# Felis catus PGK2 Phosphoglycerate kinase

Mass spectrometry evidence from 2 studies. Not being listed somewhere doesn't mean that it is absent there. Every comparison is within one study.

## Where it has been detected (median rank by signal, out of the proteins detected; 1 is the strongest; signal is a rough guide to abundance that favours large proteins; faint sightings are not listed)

• skeletal muscle — no. 84 of 2100 (1 study)
• oocytes — no. 1300 of 3200 (1 study)
• connective tissue — no. 1000 of 1800 (1 study)